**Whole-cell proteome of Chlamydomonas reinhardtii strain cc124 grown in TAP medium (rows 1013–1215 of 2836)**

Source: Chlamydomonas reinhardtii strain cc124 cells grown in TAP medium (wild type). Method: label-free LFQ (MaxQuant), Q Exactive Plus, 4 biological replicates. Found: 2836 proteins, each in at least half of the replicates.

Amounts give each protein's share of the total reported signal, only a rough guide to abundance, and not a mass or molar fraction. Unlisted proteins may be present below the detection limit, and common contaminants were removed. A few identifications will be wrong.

gene	protein_id	name	share (ppm)
ASA9	CHLRE_09g395350v5	Mitochondrial F1F0 ATP synthase associated protein 9	91
CHLRE_08g368450v5	CHLRE_08g368450v5	(1 of 1) K12667 - oligosaccharyltransferase complex subunit delta (ribophorin II) (SWP1, RPN2)	91
NAR1.2	Cre06.g309000.t1.2	Inorganic carbon channel localized at chloroplast membrane___(1 of 6) PTHR30520//PTHR30520:SF0 - FORMATE TRANSPORTER-RELATED // FORMATE TRANSPORTER 1-RELATED	91
ICL2	CHLRE_03g149250v5	Isocitrate lyase___(1 of 1) 4.1.3.32 - 2,3-dimethylmalate lyase / (2R,3S)-2,3-dimethylmalate pyruvate-lyase	91
CHLRE_12g483650v5	CHLRE_12g483650v5	(1 of 3) PTHR11584//PTHR11584:SF316 - SERINE/THREONINE PROTEIN KINASE // SERINE/THREONINE-PROTEIN KINASE STN7, CHLOROPLASTIC	91
CHLRE_17g698450v5	CHLRE_17g698450v5	Uncharacterized protein	90
CHLRE_03g202113v5	CHLRE_03g202113v5	(1 of 1) 6.3.2.6 - Phosphoribosylaminoimidazolesuccinocarboxamide synthase / SAICARs	90
CHLRE_02g080350v5	CHLRE_02g080350v5	(1 of 1) K11836 - ubiquitin carboxyl-terminal hydrolase 5/13	90
CHLRE_09g394621v5	CHLRE_09g394621v5	(1 of 4) KOG0993 - Rab5 GTPase effector Rabaptin-5	90
PRP19	CHLRE_02g073650v5	Spliceosome Component, nuclear pre-mRNA splicing factor___(1 of 1) K10599 - pre-mRNA-processing factor 19 (PRPF19, PRP19)	90
CHLRE_14g628100v5	CHLRE_14g628100v5	Putative hnRNP splicing factor___(1 of 3) K14947 - epithelial splicing regulatory protein 1/2 (ESRP1_2)	90
CCD1	CHLRE_03g149650v5	related to carotenoid 9,10-9,10 cleavage dioxygenase___(1 of 1) K11159 - carotenoid cleavage dioxygenase (K11159)	90
CHLRE_17g746047v5	CHLRE_17g746047v5	//unknown protein//	89
CHLRE_07g349350v5	CHLRE_07g349350v5	//unknown protein//	89
MAP2	CHLRE_16g652100v5	Methionine aminopeptidase___(1 of 1) PTHR10804:SF9 - METHIONINE AMINOPEPTIDASE 2	89
LPA1	Cre10.g430150.t1.2	Photosystem-II repair protein___(1 of 1) PF11998//PF13414 - Protein of unknown function (DUF3493) (DUF3493) // TPR repeat (TPR_11)	89
FAP23	CHLRE_01g005850v5	Cobalamin adenosyltransferase___(1 of 1) 2.5.1.17 - Cob(I)yrinic acid a,c-diamide adenosyltransferase / Cob(I)alamin adenosyltransferase	89
DAAK1	CHLRE_01g029750v5	ODA5-Associated Adenylate Kinase___(1 of 1) PTHR23359//PTHR23359:SF70 - NUCLEOTIDE KINASE // ADENYLATE KINASE-1, ISOFORM B	89
CHLRE_02g085950v5	CHLRE_02g085950v5	(1 of 1) PTHR33415//PTHR33415:SF3 - FAMILY NOT NAMED // EMB514	89
CHLRE_06g278225v5	CHLRE_06g278225v5	(1 of 1) PTHR22767//PTHR22767:SF2 - N-TERMINAL ACETLYTRANSFERASE-RELATED // NAT1	89
HEL31	CHLRE_06g306850v5	DEAD/DEAH box helicase___(1 of 1) K18655 - ATP-dependent RNA helicase DDX19/DBP5	88
FKB16-3	CHLRE_12g530300v5	peptidyl-prolyl cis-trans isomerase, FKBP-type___(1 of 1) PTHR10516//PTHR10516:SF264 - PEPTIDYL-PROLYL CIS-TRANS ISOMERASE // FK506-BINDING PROTEIN 1	88
CHLRE_09g416800v5	CHLRE_09g416800v5	//unknown protein//	88
CHLRE_03g177500v5	CHLRE_03g177500v5	(1 of 2) K17279 - receptor expression-enhancing protein 5/6 (REEP5_6)	88
CHLRE_03g208000v5	CHLRE_03g208000v5	(1 of 1) KOG3416 - Predicted nucleic acid binding protein	88
SEC61B	CHLRE_07g318450v5	SEC61-beta subunit of ER-translocon___(1 of 1) K09481 - protein transport protein SEC61 subunit beta (SEC61B, SBH2)	88
LAL3	CHLRE_10g441200v5	La-domain RNA-binding protein___(1 of 1) K18757 - la-related protein 1 (LARP1)	88
RNJ1	Cre16.g683050.t1.1	chloroplast RNase J___(1 of 1) 3.5.2.6 - Beta-lactamase / Penicillinase	88
CHLRE_17g706600v5	CHLRE_17g706600v5	//unknown protein//	87
POA4	CHLRE_01g030850v5	20S proteasome alpha subunit D___(1 of 1) K02731 - 20S proteasome subunit alpha 4 (PSMA7)	87
RPT6	CHLRE_04g216600v5	26S proteasome regulatory subunit___(1 of 1) K03066 - 26S proteasome regulatory subunit T6 (PSMC5, RPT6)	87
CYP97C3	CHLRE_08g373100v5	Cytochrome P450, CYP97 superfamily___(1 of 1) 1.14.99.45 - Carotene epsilon-monooxygenase / LUT1	87
CHLRE_17g734300v5	CHLRE_17g734300v5	(1 of 2) PTHR10903:SF47 - TRANSLOCASE OF CHLOROPLAST 120, CHLOROPLASTIC-RELATED	86
TOC34	A8HYJ1	Translocase of chloroplast 34 homolog, chloroplastic	86
POA2	CHLRE_08g373250v5	20S proteasome alpha subunit B___(1 of 1) K02726 - 20S proteasome subunit alpha 2 (PSMA2)	86
CHLRE_10g418450v5	CHLRE_10g418450v5	//unknown protein//	86
CHLRE_17g737050v5	CHLRE_17g737050v5	(1 of 1) PTHR22957//PTHR22957:SF287 - TBC1 DOMAIN FAMILY MEMBER GTPASE-ACTIVATING PROTEIN // SUBFAMILY NOT NAMED	85
CHLRE_03g164700v5	CHLRE_03g164700v5	//unknown protein//	85
COX3	Cre04.g221700.t1.2	Mitochondrial cytochrome c oxidase subunit III___(1 of 1) K02262 - cytochrome c oxidase subunit 3 (COX3)	85
FAP212	CHLRE_02g077850v5	Flagellar Associated Protein 212	85
CHLRE_01g004950v5	CHLRE_01g004950v5	Conserved Protein with Putative intracellular protease/amidase domain___(1 of 2) 4.2.1.130 - D-lactate dehydratase / Glyoxylase III	85
MRP2	Cre17.g734612.t1.1	ABC transporter, multidrug resistance associated protein___(1 of 13) 3.6.3.44 - Xenobiotic-transporting ATPase / Steroid-transporting ATPase	85
CHLRE_03g192350v5	CHLRE_03g192350v5	Kelch repeat protein	85
HON3	Cre06.g275900.t1.2	Histone H1___(1 of 3) K11275 - histone H1/5 (H1_5)	84
CHLRE_06g308450v5	CHLRE_06g308450v5	(1 of 1) PTHR35299:SF2 - RUBISCO ACCUMULATION FACTOR 1, CHLOROPLASTIC-RELATED	84
CHLRE_09g397549v5	CHLRE_09g397549v5	(1 of 1) PF06972 - Protein of unknown function (DUF1296) (DUF1296)	84
PNP1	CHLRE_04g214501v5	Chloroplast polyribonucleotide phosphorylase___(1 of 1) 2.7.7.8 - Polyribonucleotide nucleotidyltransferase / Polynucleotide phosphorylase	84
CHLRE_04g226250v5	CHLRE_04g226250v5	//unknown protein//	84
CHLRE_03g177350v5	CHLRE_03g177350v5	(1 of 4) PF11891 - Domain of unknown function (DUF3411) (DUF3411)	84
CHLRE_10g428200v5	CHLRE_10g428200v5	(1 of 1) PTHR24012:SF492 - HETEROGENEOUS NUCLEAR RIBONUCLEOPROTEIN A0	84
NRX2	CHLRE_02g093750v5	Nucleoredoxin___(1 of 3) K17609 - nucleoredoxin	84
GSH1	CHLRE_02g077100v5	Gamma-glutamylcysteine synthetase___(1 of 1) 6.3.2.2 - Glutamate--cysteine ligase / Gamma-glutamylcysteine synthetase	84
MIA40	CHLRE_12g513150v5	mitochondrial intermembrane space protein involved in protein import.___(1 of 1) K17046 - protein DEK (DEK)	83
FRK2	CHLRE_13g561850v5	Fructokinase___(1 of 1) 2.7.1.4 - Fructokinase / D-fructokinase	83
VPS35	CHLRE_01g029650v5	Subunit of Retromer complex___(1 of 1) K18468 - vacuolar protein sorting-associated protein 35 (VPS35)	83
TEF18	CHLRE_07g319100v5	Glutathione S-transferase-related protein___(1 of 1) 5.3.99.3 - Prostaglandin-E synthase / Prostaglandin-H(2) E-isomerase	83
CHLRE_01g055420v5	CHLRE_01g055420v5	(1 of 1) K04354 - serine/threonine-protein phosphatase 2A regulatory subunit B (PPP2R2)	83
CHLRE_08g380201v5	CHLRE_08g380201v5	Uncharacterized protein	83
CHLRE_06g250450v5	CHLRE_06g250450v5	Sodium:bile acid symporter___(1 of 5) K14347 - solute carrier family 10 (sodium/bile acid cotransporter), member 7 (SLC10A7, P7)	83
Cre08.g358538.t1.1	Cre08.g358538.t1.1	(1 of 1) K06443 - lycopene beta-cyclase (lcyB, crtL1, crtY)	83
PHC23	CHLRE_17g705500v5	Pherophorin-chlamydomonas homolog 23___(1 of 70) PF12499 - Pherophorin (DUF3707)	82
NSG10	CHLRE_16g667850v5	dUTP diphosphatase___(1 of 1) 3.6.1.23 - dUTP diphosphatase / dUTPase	82
AP2A1	CHLRE_12g488850v5	Alpha2-Adaptin___(1 of 1) K11824 - AP-2 complex subunit alpha (AP2A)	82
ALD7	CHLRE_13g605650v5	Aldehyde dehydrogenase___(1 of 1) 1.2.1.8 - Betaine-aldehyde dehydrogenase / Betaine aldehyde oxidase	82
CHLRE_12g503450v5	CHLRE_12g503450v5	Uncharacterized protein	82
MSRA4	CHLRE_01g012150v5		82
PPR13	CHLRE_12g497350v5	PentatricoPeptide Repeat protein	82
CLPP5	CHLRE_12g486100v5		81
YPTC5	Q39573	GTP-binding protein YPTC5	81
MST1	CHLRE_16g650600v5	Mastigoneme-like flagellar protein___(1 of 8) PF07699 - GCC2 and GCC3 (GCC2_GCC3)	81
AP1B1	CHLRE_11g478156v5	Beta1-Adaptin___(1 of 1) K12392 - AP-1 complex subunit beta-1 (AP1B1)	81
PKL1	CHLRE_01g050850v5	Protein Phosphatase 1 beta___(1 of 1) PTHR11668//PTHR11668:SF252 - SERINE/THREONINE PROTEIN PHOSPHATASE // SERINE/THREONINE-PROTEIN PHOSPHATASE BSL2-RELATED	81
CHLRE_06g260950v5	CHLRE_06g260950v5	(1 of 1) K12483 - EH domain-containing protein 1 (EHD1)	81
PKS3	CHLRE_17g722150v5	Type III polyketide synthase___(1 of 3) K15397 - 3-ketoacyl-CoA synthase (KCS)	81
CHLRE_14g617826v5	CHLRE_14g617826v5	(1 of 2) PTHR14110:SF0 - MITOCHONDRIAL IMPORT INNER MEMBRANE TRANSLOCASE SUBUNIT TIM22	80
NDA3	CHLRE_05g232200v5	Mitochondrial NADH dehydrogenase___(1 of 1) PTHR22912:SF180 - 3-PHENYLPROPIONATE/CINNAMIC ACID DIOXYGENASE FERREDOXIN--NAD(+) REDUCTASE COMPONENT	80
SEC61G	Cre16.g680230.t1.1	SEC61-gamma subunit of ER translocon___(1 of 1) K07342 - protein transport protein SEC61 subunit gamma and related proteins (SEC61G, SSS1, secE)	80
MCM2	CHLRE_07g338000v5	Minichromosome maintenance protein___(1 of 1) K02540 - DNA replication licensing factor MCM2 (MCM2)	80
CHLRE_02g097550v5	CHLRE_02g097550v5	(1 of 1) PTHR12532:SF0 - TRANSCRIPTIONAL REGULATORY PROTEIN HAH1-RELATED	80
NRX1	CHLRE_02g094100v5	Nucleoredoxin___(1 of 3) K17609 - nucleoredoxin	80
FHL3	CHLRE_07g352350v5	FtsH-like ATPase___(1 of 6) K03798 - cell division protease FtsH	80
RPN11	CHLRE_01g011500v5	26S proteasome regulatory subunit___(1 of 1) K03030 - 26S proteasome regulatory subunit N11 (PSMD14, RPN11, POH1)	80
PRPL31	CHLRE_08g365400v5	Chloroplast ribosomal protein L31___(1 of 1) K02909 - large subunit ribosomal protein L31 (RP-L31, rpmE)	80
CHLRE_04g218150v5	CHLRE_04g218150v5	Phosphoprotein phosphatase 2C-related___(1 of 14) KOG0698 - Serine/threonine protein phosphatase	80
QCR8	CHLRE_03g156950v5	Ubiquinol:cytochrome c oxidoreductase 9 kDa subunit___(1 of 1) PF10890 - Protein of unknown function (DUF2741) (DUF2741)	79
CBR1	CHLRE_03g145547v5	NADH-cytochrome b5 reductase___(1 of 3) K00326 - cytochrome-b5 reductase (E1.6.2.2)	79
CHLRE_06g249750v5	CHLRE_06g249750v5	(1 of 1) PF07382//PF13374 - Histone H1-like nucleoprotein HC2 (HC2) // Tetratricopeptide repeat (TPR_10)	79
CHLRE_17g728100v5	CHLRE_17g728100v5	(1 of 2) K14664 - IAA-amino acid hydrolase	79
CHLRE_03g168700v5	CHLRE_03g168700v5	Phosphoglycolate phosphatase/4-nitrophenylphosphatase___(1 of 1) PTHR19288//PTHR19288:SF33 - 4-NITROPHENYLPHOSPHATASE-RELATED // PHOSPHOGLYCOLATE PHOSPHATASE 2	79
PGL2	CHLRE_08g370650v5	6-phosphogluconolactonase___(1 of 2) 3.1.1.31 - 6-phosphogluconolactonase	79
ZEP1	Cre02.g082550.t1.2	Zeaxanthin epoxidase___(1 of 1) K09838 - zeaxanthin epoxidase (ZEP, ABA1)	79
CHLRE_14g610501v5	CHLRE_14g610501v5	Short-chain dehydrogenase/reductase___(1 of 1) KOG0725//KOG1205 - Reductases with broad range of substrate specificities // Predicted dehydrogenase	79
CHLRE_06g278221v5	CHLRE_06g278221v5	Uncharacterized protein	79
psbN	Q06480	Protein PsbN	79
EFG5	CHLRE_17g737250v5	U5 small nuclear ribonucleoprotein protein___(1 of 1) K12852 - 116 kDa U5 small nuclear ribonucleoprotein component (EFTUD2)	79
CPLD49	CHLRE_16g666050v5	saccharopine dehydrogenase-like protein___(1 of 2) PF03435 - Saccharopine dehydrogenase NADP binding domain (Sacchrp_dh_NADP)	79
CHLRE_12g549852v5	CHLRE_12g549852v5	(1 of 2) KOG1611 - Predicted short chain-type dehydrogenase	79
CHLRE_12g508250v5	CHLRE_12g508250v5	USP domain-containing protein	78
ISA3	CHLRE_03g207713v5	Isoamylase, starch debranching enzyme___(1 of 1) PTHR10357:SF74 - ISOAMYLASE 3, CHLOROPLASTIC	78
COPD1	CHLRE_02g089100v5	Delta subunit of COP-I complex___(1 of 1) PTHR10121 - COATOMER SUBUNIT DELTA	78
RAD23	CHLRE_08g366400v5	UV excision repair protein___(1 of 1) K10839 - UV excision repair protein RAD23 (RAD23, HR23)	78
CHLRE_16g672300v5	CHLRE_16g672300v5	High mobility group protein___(1 of 1) PTHR13711//PTHR13711:SF182 - SWI/SNF-RELATED CHROMATIN BINDING PROTEIN // SUBFAMILY NOT NAMED	78
CHLRE_09g401515v5	CHLRE_09g401515v5	//unknown protein//	78
ORF2971	Q32065	Uncharacterized 341.7 kDa protein in psbD-psbC intergenic region	78
CHLRE_09g400960v5	CHLRE_09g400960v5	(1 of 3) PTHR20961:SF0 - EGF DOMAIN-SPECIFIC O-LINKED N-ACETYLGLUCOSAMINE TRANSFERASE	78
CHLRE_01g007600v5	CHLRE_01g007600v5	(1 of 2) 5.5.1.6 - Chalcone isomerase / Chalcone--flavanone isomerase	77
PRPL11	CHLRE_10g423650v5	Chloroplast ribosomal protein L11___(1 of 1) PTHR11661//PTHR11661:SF7 - 60S RIBOSOMAL PROTEIN L12 // 50S RIBOSOMAL PROTEIN L11, CHLOROPLASTIC-RELATED	77
COX2A	Cre03.g154350.t1.2	Mitochondrial cytochrome c oxidase subunit II, protein IIa of split subunit___(1 of 2) PTHR22888:SF9 - CYTOCHROME C OXIDASE SUBUNIT 2	77
CLPR6	CHLRE_06g299650v5	inactive subunit of chloroplast ClpP complex___(1 of 3) PTHR10381//PTHR10381:SF24 - ATP-DEPENDENT CLP PROTEASE PROTEOLYTIC SUBUNIT // SUBFAMILY NOT NAMED	77
CHLRE_13g573250v5	CHLRE_13g573250v5	(1 of 7) 2.8.1.1 - Thiosulfate sulfurtransferase / Thiosulfate thiotransferase	76
CHLRE_10g432900v5	CHLRE_10g432900v5	Aldo/keto reductase___(1 of 3) 1.1.1.2	76
CHLRE_06g294450v5	CHLRE_06g294450v5	Aldo/keto reductase___(1 of 1) PTHR11732//PTHR11732:SF150 - ALDO/KETO REDUCTASE // SUBFAMILY NOT NAMED	76
CHLRE_16g653350v5	CHLRE_16g653350v5	(1 of 1) 3.5.1.108 - UDP-3-O-acyl-N-acetylglucosamine deacetylase / UDP-3-O-acyl-GlcNAc deacetylase	76
SSNA1	Q9XF62	Microtubule nucleation factor SSNA1	76
CHLRE_12g483600v5	CHLRE_12g483600v5	(1 of 1) PTHR24198//PTHR24198:SF93 - ANKYRIN REPEAT AND PROTEIN KINASE DOMAIN-CONTAINING PROTEIN // SUBFAMILY NOT NAMED	76
CHLRE_12g533050v5	CHLRE_12g533050v5	(1 of 1) K14538 - nuclear GTP-binding protein (NUG1, GNL3)	76
GDH2	CHLRE_05g232150v5	Glutamate dehydrogenase___(1 of 2) 1.4.1.3	76
KIL8	CHLRE_07g326050v5	Putative kinesin-like motor protein___(1 of 2) PTHR13140//PTHR13140:SF410 - MYOSIN // SUBFAMILY NOT NAMED	75
LMR1	CHLRE_09g393765v5	LysM domain-containing protein	75
FAP191	CHLRE_10g456000v5	Flagellar Associated Protein191___(1 of 4) K03809 - NAD(P)H dehydrogenase (quinone) (wrbA)	75
CHLRE_26g756797v5	CHLRE_26g756797v5	(1 of 1) K02732 - 20S proteasome subunit beta 6 (PSMB1)	75
CHLRE_06g284550v5	CHLRE_06g284550v5	//unknown protein//	75
CHLRE_08g372800v5	CHLRE_08g372800v5	Nuclear pre-mRNA splicing factor involved in polyadenylation, CPSF family___(1 of 1) K12830 - splicing factor 3B subunit 3 (SF3B3, SAP130, RSE1)	75
CDJ1	Cre12.g507650.t2.1	Chloroplast DnaJ-like protein___(1 of 1) PTHR24078:SF315 - MOLECULAR CHAPERONE DNAJ	75
RFK2	CHLRE_01g025250v5	Riboflavin kinase___(1 of 1) PTHR22749//PTHR22749:SF2 - RIBOFLAVIN KINASE/FMN ADENYLYLTRANSFERASE // RIBOFLAVIN KINASE	75
RPN12	CHLRE_17g708300v5	26S proteasome regulatory subunit___(1 of 1) K03031 - 26S proteasome regulatory subunit N12 (PSMD8, RPN12)	75
CHLRE_13g602650v5	CHLRE_13g602650v5	(1 of 1) PTHR12231//PTHR12231:SF150 - CTX-RELATED TYPE I TRANSMEMBRANE PROTEIN // RHODANESE-LIKE DOMAIN-CONTAINING PROTEIN 11, CHLOROPLASTIC	74
CPLD31	CHLRE_15g636050v5	Conserved in the Plant Lineage and Diatoms___(1 of 2) PTHR35514:SF1 - THYLAKOID LUMENAL 15.0 KDA PROTEIN 2, CHLOROPLASTIC	74
chlB	P36437	Light-independent protochlorophyllide reductase subunit B	74
PSB28	CHLRE_10g440450v5	Photosystem II associated subunit 28___(1 of 1) K08903 - photosystem II 13kDa protein (psb28)	74
COX13	CHLRE_12g537450v5	Mitochondrial cytochrome c oxidase 12 kDa subunit	74
PGD1	CHLRE_07g344600v5	D-3-phosphoglycerate dehydrogenase___(1 of 1) PTHR10996//PTHR10996:SF159 - 2-HYDROXYACID DEHYDROGENASE-RELATED // D-3-PHOSPHOGLYCERATE DEHYDROGENASE	74
HIS5	CHLRE_16g672385v5	Histidinol phosphate aminotransferase___(1 of 1) 2.6.1.9 - Histidinol-phosphate transaminase / Imidazolylacetolphosphate aminotransferase	74
THD1	CHLRE_02g073200v5	Threonine deaminase___(1 of 1) K01754 - threonine dehydratase (E4.3.1.19, ilvA, tdcB)	74
PFK1	CHLRE_06g262900v5	Phosphofructokinase___(1 of 3) K00850 - 6-phosphofructokinase 1 (pfkA, PFK)	74
CHLRE_07g334900v5	CHLRE_07g334900v5	//unknown protein//	73
CHLRE_09g410600v5	CHLRE_09g410600v5	Phosphoprotein phosphatase 2C-related___(1 of 3) K17499 - protein phosphatase 1G	73
CHLRE_19g751197v5	CHLRE_19g751197v5	(1 of 1) K14794 - ribosomal RNA-processing protein 12 (RRP12)	73
LCI11A	CHLRE_16g663400v5	Low-CO2-inducible membrane protein___(1 of 10) PF01062 - Bestrophin, RFP-TM, chloride channel (Bestrophin)	73
CHLRE_16g680700v5	CHLRE_16g680700v5	(1 of 1) PF12481 - Aluminium induced protein (DUF3700)	73
CHLRE_13g586050v5	CHLRE_13g586050v5	(1 of 1) PTHR24104:SF13 - HALOACID DEHALOGENASE-LIKE HYDROLASE FAMILY PROTEIN	73
FAP19	Cre02.g076900.t1.1	Flagellar Associated Protein 19___(1 of 1) PTHR24353:SF32 - PROTEIN PKG-2, ISOFORM C	73
FAP380	CHLRE_01g010400v5	Flagellar Associated Membrane Protein 380	73
CP12	CHLRE_08g380250v5	Small protein associating with GAPDH and PRK___(1 of 2) PF02672 - CP12 domain (CP12)	73
CAM8	CHLRE_03g150300v5	Calmodulin-like protein___(1 of 10) K02183 - calmodulin (CALM)	73
CHLRE_16g685901v5	CHLRE_16g685901v5	(1 of 1) K18423 - exportin-2 (importin alpha re-exporter) (CSE1, CAS, XPO2)	72
CHLRE_01g042550v5	CHLRE_01g042550v5	(1 of 1) PTHR21573:SF0 - ER MEMBRANE PROTEIN COMPLEX SUBUNIT 1	72
CHLRE_03g169900v5	CHLRE_03g169900v5	//unknown protein//	72
RPS21	CHLRE_03g203450v5	Cytosolic 80S ribosomal protein S21___(1 of 1) K02971 - small subunit ribosomal protein S21e (RP-S21e, RPS21)	72
FAP269	CHLRE_16g674300v5	Ankyrin Repeat Flagellar Associated Protein 269___(1 of 1) PTHR24193:SF61 - ANKYRIN REPEAT DOMAIN-CONTAINING PROTEIN 66	72
CHLRE_01g035350v5	CHLRE_01g035350v5	(1 of 1) K07512 - mitochondrial trans-2-enoyl-CoA reductase (MECR, NRBF1)	72
PDI4	CHLRE_07g328150v5	Protein disulfide isomerase___(1 of 1) PTHR18929:SF38 - PROTEIN DISULFIDE-ISOMERASE A6	72
PRX5	CHLRE_01g014350v5	Peroxiredoxin, type II___(1 of 2) PTHR10430//PTHR10430:SF16 - PEROXIREDOXIN // PEROXIREDOXIN-5, MITOCHONDRIAL	71
FPS1	CHLRE_03g207700v5		71
EIF5B2	Cre06.g251600.t1.2	Eukaryotic translation initiation factor 5___(1 of 1) K03262 - translation initiation factor 5 (EIF5)	71
CHLRE_14g616700v5	CHLRE_14g616700v5	(1 of 1) 2.6.1.57 - Aromatic-amino-acid transaminase	71
COPE1	CHLRE_13g592450v5	Epsilon subunit of COP-I complex___(1 of 1) K17268 - coatomer protein complex, subunit epsilon (COPE)	71
VPS26	CHLRE_09g414200v5	Subunit of Retromer complex___(1 of 1) K18466 - vacuolar protein sorting-associated protein 26 (VPS26)	71
POA6	CHLRE_06g304300v5	20S proteasome alpha subunit F___(1 of 1) K02725 - 20S proteasome subunit alpha 6 (PSMA1)	71
AKC4	CHLRE_13g570350v5	conserved expressed ABC-1 like kinase___(1 of 1) PTHR10566//PTHR10566:SF74 - CHAPERONE-ACTIVITY OF BC1 COMPLEX CABC1 -RELATED // ABC TRANSPORTER-LIKE	71
QCR9	CHLRE_11g468950v5	Ubiquinol:cytochrome c oxidoreductase 7 kDa subunit___(1 of 1) K00419 - ubiquinol-cytochrome c reductase subunit 9 (QCR9, UCRC)	70
CHLRE_03g145647v5	CHLRE_03g145647v5	//unknown protein//	70
CHLRE_12g498950v5	CHLRE_12g498950v5	//unknown protein//	70
CHLRE_13g567850v5	CHLRE_13g567850v5	(1 of 1) K11128 - H/ACA ribonucleoprotein complex subunit 1 (GAR1, NOLA1)	70
CHLRE_12g519900v5	CHLRE_12g519900v5	(1 of 1) 6.3.2.13 - UDP-N-acetylmuramoyl-L-alanyl-D-glutamate--2,6-diaminopimelate ligase / UDP-N-acetylmuramyl-tripeptide synthetase	70
HYDA1	Cre03.g199800.t1.1	Iron hydrogenase___(1 of 2) 1.12.7.2 - Ferredoxin hydrogenase / Uptake hydrogenase	70
CHLRE_02g087600v5	CHLRE_02g087600v5	Uncharacterized protein	69
MAGOH	CHLRE_09g392692v5	Mago nashi component of the Exon Junction Complex___(1 of 1) K12877 - protein mago nashi (MAGOH)	69
GUN4	CHLRE_05g246800v5	Tetrapyrrole-binding protein, chloroplast precursor___(1 of 1) PTHR34800:SF1 - TETRAPYRROLE-BINDING PROTEIN, CHLOROPLASTIC	69
CHLRE_12g555550v5	CHLRE_12g555550v5	(1 of 1) K05768 - gelsolin (GSN)	69
SYP6	CHLRE_06g290100v5	Early endosomal Qc-SNARE protein, Syx6/Tlg1/Syntaxin 6-family (Qc.III.b)___(1 of 1) K08498 - syntaxin 6 (STX6)	69
CPLD10	CHLRE_13g578650v5	HCF173 homolog___(1 of 1) PTHR10366//PTHR10366:SF343 - NAD DEPENDENT EPIMERASE/DEHYDRATASE // SUBFAMILY NOT NAMED	69
Cre03.g156600.t1.2	Cre03.g156600.t1.2	(1 of 1) PTHR13343//PTHR13343:SF14 - CREG1 PROTEIN // GENOMIC DNA, CHROMOSOME 3, P1 CLONE: MXL8	69
CLPR3	CHLRE_07g331500v5	inactive subunit of chloroplast ClpP complex___(1 of 2) PTHR10381//PTHR10381:SF18 - ATP-DEPENDENT CLP PROTEASE PROTEOLYTIC SUBUNIT // SUBFAMILY NOT NAMED	69
RIB72	CHLRE_02g091700v5	Protofilament ribbon protein of flagellar microtubules___(1 of 2) PTHR12086:SF9 - EF-HAND DOMAIN-CONTAINING PROTEIN 1	68
CHLRE_07g326800v5	CHLRE_07g326800v5	Serine/threonine protein phosphatase 5-like, catalytic subunit___(1 of 1) PTHR11668:SF21 - SERINE/THREONINE-PROTEIN PHOSPHATASE 5	68
APK1	CHLRE_16g677500v5	Adenosine 5-phosphosulfate kinase___(1 of 1) 2.7.1.25 - Adenylyl-sulfate kinase / APS kinase	68
CHLRE_03g145967v5	CHLRE_03g145967v5	(1 of 1) PTHR11586:SF1 - NUCLEIC ACID-BINDING, OB-FOLD-LIKE PROTEIN	68
ARH1	CHLRE_13g562550v5		68
CHLRE_09g400050v5	CHLRE_09g400050v5	//unknown protein//	68
CYB1	CHLRE_16g659350v5	Cytochrome b5 flavohemoprotein___(1 of 4) PTHR19359 - CYTOCHROME B5	68
GRX6	CHLRE_01g047800v5		68
HID1	CHLRE_14g630859v5	3-hydroxyisobutyrate dehydrogenase___(1 of 1) 1.1.1.31 - 3-hydroxyisobutyrate dehydrogenase	68
PGR5	CHLRE_05g242400v5	Proton-gradient related___(1 of 1) PTHR35709//PTHR35709:SF1 - FAMILY NOT NAMED // PROTEIN PROTON GRADIENT REGULATION 5, CHLOROPLASTIC	67
RECA	CHLRE_07g314650v5		67
CHLRE_12g556600v5	CHLRE_12g556600v5	NADP-dependent glyceraldehyde-3-phosphate dehydrogenase	67
PPP16	CHLRE_03g201400v5	Phosphoprotein phosphatase 2C-related___(1 of 14) KOG0698 - Serine/threonine protein phosphatase	67
PRX4	CHLRE_02g080900v5	Peroxiredoxin, type II___(1 of 1) PTHR10430//PTHR10430:SF19 - PEROXIREDOXIN // SUBFAMILY NOT NAMED	67
TSA2	CHLRE_08g368900v5	Alanyl-tRNA-synthetase___(1 of 1) PTHR11777:SF14 - ALANINE--TRNA LIGASE, CHLOROPLASTIC-RELATED	67
FLVB	CHLRE_16g691800v5	thylakoid flavodiiron protein___(1 of 2) 1.5.3.22 - Coenzyme F420H(2) oxidase	67
CHLRE_16g689050v5	CHLRE_16g689050v5	Acyl-CoA oxidase/dehydrogenase___(1 of 1) PTHR10909:SF250 - PEROXISOMAL ACYL-COENZYME A OXIDASE 2	67
TSV1	CHLRE_07g350500v5	Valyl-tRNA synthetase___(1 of 1) PTHR11946:SF76 - ATP BINDING/VALINE-TRNA LIGASE/AMINOACYL-TRNA LIGASE	66
IPP1	CHLRE_02g085900v5	Inositol-phosphate phosphatase___(1 of 2) K01092 - myo-inositol-1(or 4)-monophosphatase (E3.1.3.25, IMPA, suhB)	66
CHLRE_12g507150v5	CHLRE_12g507150v5	//unknown protein//	66
CHLRE_02g106850v5	CHLRE_02g106850v5	Uncharacterized protein	66
CHLRE_06g303300v5	CHLRE_06g303300v5	Peptidyl-prolyl cis-trans isomerase CYP38-like PsbQ-like domain-containing protein	66
CHLRE_17g696850v5	CHLRE_17g696850v5	(1 of 2) K17279 - receptor expression-enhancing protein 5/6 (REEP5_6)	66
MCM6	CHLRE_03g178650v5	Minichromosome maintenance protein___(1 of 1) K02542 - DNA replication licensing factor MCM6 (MCM6)	65
CHLRE_09g394065v5	CHLRE_09g394065v5	(1 of 2) K18635 - protein SPIRAL1 and related proteins (SPR1)	65
CHLRE_11g467550v5	CHLRE_11g467550v5	Dihydroorotase/amidohydrolase___(1 of 1) 3.5.2.3 - Dihydroorotase / DHOase	65
MCP11	CHLRE_06g295400v5	Mitochondrial substrate carrier protein___(1 of 1) PTHR24089:SF223 - MITOCHONDRIAL SUBSTRATE CARRIER FAMILY PROTEIN G	65
Ppc1	P81831	Phosphoenolpyruvate carboxylase 1	65
TIC22	CHLRE_14g625750v5	22 kDa translocon at the inner membrane of chloroplasts___(1 of 1) PTHR33926//PTHR33926:SF2 - FAMILY NOT NAMED // PROTEIN TIC 22, CHLOROPLASTIC	65